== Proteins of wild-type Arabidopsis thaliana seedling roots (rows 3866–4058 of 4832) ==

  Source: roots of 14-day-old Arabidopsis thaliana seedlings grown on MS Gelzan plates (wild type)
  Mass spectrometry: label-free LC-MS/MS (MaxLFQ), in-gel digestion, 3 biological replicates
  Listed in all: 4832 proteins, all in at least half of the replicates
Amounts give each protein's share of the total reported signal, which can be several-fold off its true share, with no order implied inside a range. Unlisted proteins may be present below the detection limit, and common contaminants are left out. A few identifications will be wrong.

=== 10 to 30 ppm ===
gene	protein
4CL4	4-coumarate--CoA ligase 4
4CLL9	4-coumarate--CoA ligase-like 9
ABCB11	ABC transporter B family member 11
AKR2B	Ankyrin repeat domain-containing protein 2B
ALA11	Probable phospholipid-transporting ATPase 11
ALDH11A3	NADP-dependent glyceraldehyde-3-phosphate dehydrogenase
ALY1	THO complex subunit 4A
ALY2	THO complex subunit 4B
AP3M	AP-3 complex subunit mu
ARID3	AT-rich interactive domain-containing protein 3
ASHR2	Histone-lysine N-methyltransferase ASHR2
At1g06200	Peptidase S24/S26A/S26B/S26C family protein
At1g07040	2-oxoadipate dioxygenase/decarboxylase, chloroplastic
At1g08940	Phosphoglycerate mutase-like protein AT74H
At1g11090	(thale cress) hypothetical protein
At1g24050	At1g24050/T23E23_11
At1g25375	Metallo-hydrolase/oxidoreductase superfamily protein
At1g33040	Nascent polypeptide-associated complex subunit alpha-like protein 5
At1g55090	Glutamine-dependent NAD(+) synthetase
At1g60730	Probable aldo-keto reductase 5
At1g75170	Sec14p-like phosphatidylinositol transfer family protein
At1g76460	AT1G76460 protein
At1g78040	Pollen Ole e 1 allergen and extensin family protein
At2g01220	Uncharacterized protein At2g01220
At2g16930	50S ribosomal protein L27
At2g20930	AT2G20930 protein
At2g25355	Ribosomal RNA-processing protein 40
At2g25430	Putative clathrin assembly protein At2g25430
At2g32170	Uncharacterized protein At2g32170
At2g34585	Outer envelope membrane protein 7
At2g36360	AT2G36360 protein
At2g39750	Probable methyltransferase PMT11
At2g39795	Uncharacterized protein At2g39795, mitochondrial
At2g46900	AT2G46900 protein
At3g03570	(thale cress) hypothetical protein
At3g05500	REF/SRPP-like protein At3g05500
At3g07010	Probable pectate lyase 8
At3g10530	BING4 C-terminal domain-containing protein
At3g12130	Zinc finger CCCH domain-containing protein 36
At3g13560	Glucan endo-1,3-beta-glucosidase 4
At3g15610	Serine-threonine kinase receptor-associated protein
At3g16560	Probable protein phosphatase 2C 40
At3g18760	Translation elongation factor EF1B/ribosomal protein S6 family protein
At3g20380	TRAF-like family protein
At3g44150	Expp1 protein
At3g55605	At3g55605
At3g61270	Glycosyl transferase CAP10 domain-containing protein
At4g01210	Uncharacterized protein AT4g01210
At4g11270	Uncharacterized protein At4g11270
At4g11860	Uncharacterized protein AT4g11860
At4g15420	Ubiquitin fusion degradation UFD1 family protein
At4g20460	Probable UDP-arabinose 4-epimerase 3
At4g21660	Spliceosome associated protein-like
At4g27020	AT4g27020/F10M23_360
At4g32050	Neurochondrin family protein
At4g34150	At4g34150
At4g37100	(thale cress) hypothetical protein
At4g38760	Uncharacterized protein AT4g38760
At5g03610	GDSL esterase/lipase At5g03610
At5g05210	AT5g05210/K2A11_8
At5g07870	HXXXD-type acyl-transferase family protein
At5g14680	Adenine nucleotide alpha hydrolases-like superfamily protein
At5g19300	At5g19300
At5g22880	Histone H2B.10
At5g35200	Putative clathrin assembly protein At5g35200
At5g38640	Translation initiation factor eIF2B subunit delta
At5g45020	AT5g45020/K21C13_21
At5g45160	Protein ROOT HAIR DEFECTIVE 3 homolog 2
At5g55050	GDSL esterase/lipase At5g55050
At5g56590	Glucan endo-1,3-beta-glucosidase 13
At5g62290	Chloride conductance regulatory protein ICln
ATR3	NADPH-dependent diflavin oxidoreductase 1
AtTRM61	tRNA methyltransferase 61
BLP1	biotin/lipoyl attachment domain containing 2, BCCP-Like Protein 1
BRM	ATP-dependent helicase BRM
C50	Chaperone protein dnaJ 50
CAN1	Staphylococcal-like nuclease CAN1
CAR8	Protein C2-DOMAIN ABA-RELATED 8
CC1	CC1- LIKE SPLICING FACTOR
CDC48D	Cell division control protein 48 homolog D
CDKC-2	Cyclin-dependent kinase C-2
CINV2	Alkaline/neutral invertase CINV2
CKS1	Cyclin-dependent kinases regulatory subunit 1
CLC-B	Chloride channel protein CLC-b
CLMP1	Protein CLMP1
CM2	Chorismate mutase 2
CSLD2	Cellulose synthase-like protein D2
CYP705A4	cytochrome P450, family 705, subfamily A, polypeptide 4
CYP716A2	Cytochrome P450 716A2
DAAT	D-amino-acid transaminase, chloroplastic
DGK1	Diacylglycerol kinase 1
DGK5	Diacylglycerol kinase 5
DHS	Deoxyhypusine synthase
DJA5	DNA J protein A5
DSP4	Phosphoglucan phosphatase DSP4, chloroplastic
ELP4	Elongator complex protein 4
emb1381	embryo defective 1381
emb1441	embryo defective 1441
EMB260	EMBRYO DEFECTIVE 260, EMBRYO DEFECTIVE 2421
ENP1	Bystin
FAD6	Omega-6 fatty acid desaturase, chloroplastic
FCLY	Farnesylcysteine lyase
FK	Delta(14)-sterol reductase
FPGS2	Folylpolyglutamate synthase
HIR1	Hypersensitive-induced response protein 1
HMGCL	Hydroxymethylglutaryl-CoA lyase, mitochondrial
ILR1	IAA-amino acid hydrolase ILR1
IYO	Transcriptional elongation regulator MINIYO
JAL8	Jacalin-related lectin 8
KIN14E	Kinesin-like protein KIN-14E
KOC1	Protein KINASE OF THE OUTER CHLOROPLAST MEMBRANE 1
LAP3	Leucine aminopeptidase 3, chloroplastic
LARP1C	La-related protein 1C
LHCA4	Chlorophyll a-b binding protein 4, chloroplastic
LON2	Lon protease homolog 2, peroxisomal
MCM6	DNA replication licensing factor MCM6
MEE50	maternal effect embryo arrest 50
Mge2	GrpE protein homolog 2, mitochondrial
MIK2	MDIS1-interacting receptor like kinase 2
MLLR1	malectin-like domain (MLD)- and leucine-rich repeat (LRR)-containing protein 1
MNS1	Mannosyl-oligosaccharide 1,2-alpha-mannosidase MNS1
MOCS2	Molybdopterin synthase catalytic subunit
MPK16	Mitogen-activated protein kinase 16
MTP1	Metal tolerance protein 1
NDA2	Internal alternative NAD(P)H-ubiquinone oxidoreductase A2, mitochondrial
NERD	Zinc finger CCCH domain-containing protein 19
NFS2	Cysteine desulfurase 1, chloroplastic
NLE1	Notchless protein homolog
NPGR2	Protein NPGR2
NUDT15	Nudix hydrolase 15, mitochondrial
NUDT2	Nudix hydrolase 2
OVA7	Serine--tRNA ligase, chloroplastic/mitochondrial
P2	NADP-dependent alkenal double bond reductase P2
PCN	WD repeat-containing protein PCN
PIP2-6	Probable aquaporin PIP2-6
PIR	Protein PIR
PPAN	Peter Pan-like protein
PPOX1	Protoporphyrinogen oxidase 1, chloroplastic
PRMT3	Probable protein arginine N-methyltransferase 3
PRP31	U4/U6 small nuclear ribonucleoprotein Prp31 homolog
PRP38	Pre-mRNA-splicing factor 38
PSD	Exportin-T
PTEN2B	Phosphatidylinositol 3,4,5-trisphosphate 3-phosphatase and protein-tyrosine-phosphatase PTEN2B
PTI13	PTI1-like tyrosine-protein kinase 3
PUB4	U-box domain-containing protein 4
QS	Quinolinate synthase, chloroplastic
RABH1E	Ras-related protein RABH1e
RAR1	Cysteine and histidine-rich domain-containing protein RAR1
RBL20	Rhomboid-like protein 20
RER1C	Protein RER1C
RFS1	Probable galactinol--sucrose galactosyltransferase 1
RGLG1	E3 ubiquitin-protein ligase RGLG1
RGLG5	E3 ubiquitin-protein ligase RGLG5
RH10	DEAD-box ATP-dependent RNA helicase 10
RH16	DEAD-box ATP-dependent RNA helicase 16
RH24	DEAD-box ATP-dependent RNA helicase 24
RLT2	Homeobox-DDT domain protein RLT2
RPL21	Large ribosomal subunit protein bL21c
rps7-A	Small ribosomal subunit protein uS7cz/uS7cy
RRP4	Exosome complex component RRP4 homolog
RRP6L2	Protein RRP6-like 2
RS2Z32	Serine/arginine-rich splicing factor RS2Z32
SEC5B	Exocyst complex component SEC5B
SFP1	Sugar transporter ERD6-like 17
SKI2	DExH-box ATP-dependent RNA helicase DExH11
SLD1	Delta(8)-fatty-acid desaturase 1
SMD1A	Small nuclear ribonucleoprotein SmD1a
SPI	Protein SPIRRIG
SSL11	Protein STRICTOSIDINE SYNTHASE-LIKE 11
SUN1	SUN domain-containing protein 1
SUN2	SUN domain-containing protein 2
SWA2	Protein SLOW WALKER 2
SYNC3	Asparagine--tRNA ligase, cytoplasmic 3
TBL32	Protein trichome birefringence-like 32
TFIIB1	Transcription initiation factor IIB-1
TNO1	Trans-Golgi network-localized SYP41-interacting protein 1
TOR1	Microtubule-associated protein TORTIFOLIA1
TPR10	tetratricopeptide repeat 10
TPS30	Terpenoid synthase 30
UBA2A	UBP1-associated protein 2A
UBC23	Probable ubiquitin-conjugating enzyme E2 23
UGT71C2	UDP-glycosyltransferase 71C2
UGT71D1	UDP-glycosyltransferase 71D1
UGT78D1	Flavonol-3-O-rhamnosyltransferase
UGT86A2	UDP-glycosyltransferase 86A2
VPS34	Phosphatidylinositol 3-kinase VPS34
VPS9A	Vacuolar protein sorting-associated protein 9A
VTE1	Tocopherol cyclase, chloroplastic
VTI11	Vesicle transport v-SNARE 11
WDR55	WD repeat-containing protein 55
WRKY4	Probable WRKY transcription factor 4
XPB1	General transcription and DNA repair factor IIH helicase/translocase subunit XPB1
XTH14	Xyloglucan endotransglucosylase/hydrolase protein 14